## LOC111772300 – Acidic leucine-rich nuclear phosphoprotein 32 family member, Equus caballus [A0A3Q2HZU7]

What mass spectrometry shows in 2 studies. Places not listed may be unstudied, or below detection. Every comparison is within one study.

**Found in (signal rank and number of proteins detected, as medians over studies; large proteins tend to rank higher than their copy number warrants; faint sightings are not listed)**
- superficial digital flexor tendon: no. 700 of 4600 (1 study)
- articular cartilage: no. 750 of 3000 (1 study)
- common digital extensor tendon: no. 1000 of 3800 (1 study)
- deep digital flexor tendon: no. 1200 of 3900 (1 study)

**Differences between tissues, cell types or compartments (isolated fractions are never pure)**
- superficial digital flexor tendon vs common digital extensor tendon, in Equus caballus: 1.7-fold higher (n=19)